Caenorhabditis elegans mrpl-12 – Mitochondrial Ribosomal Protein, Large

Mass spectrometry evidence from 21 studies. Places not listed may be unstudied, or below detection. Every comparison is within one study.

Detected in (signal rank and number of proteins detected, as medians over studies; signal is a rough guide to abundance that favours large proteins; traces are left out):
• whole organism | no. 780 of 4500 (5 studies, 480 to 1700)
• young adult | no. 1100 of 5200 (2 studies, 900 to 1300)
• whole body | no. 1100 of 4900 (6 studies, 720 to 3000)
• gonad | no. 790 of 2500 (1 study)
• adult worm | no. 840 of 2100 (1 study)
• L4 larva | no. 840 of 1700 (1 study)
• larva | no. 1300 of 3300 (1 study)
• intestine | no. 1200 of 2100 (1 study)
• dauer larva | no. 2100 of 3100 (1 study)
• whole animal | no. 3100 of 5000 (3 studies, 1600 to 3200)

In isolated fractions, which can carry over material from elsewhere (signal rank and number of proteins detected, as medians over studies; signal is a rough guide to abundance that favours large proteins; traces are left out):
• whole animal, polysomes | no. 370 of 2900 (1 study)

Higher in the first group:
• single whole adult Caenorhabditis elegans worms | adult day 10 vs adult day 5 | 1.5× (n=10)

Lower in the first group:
• single whole adult Caenorhabditis elegans worms | adult day 5 vs adult day 1 | 2.2× (n=11)
• insoluble protein aggregates from Caenorhabditis elegans | day 6 vs day 0, wild type | 1.8× (n=3)
• whole adult Caenorhabditis elegans worms fed E. coli HT115 | adult day 12 vs adult day 2, both control RNAi | 2× (n=5)

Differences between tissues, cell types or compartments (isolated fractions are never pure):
• Caenorhabditis elegans | gonad vs intestine, single-worm tissue | 2× higher (n=6)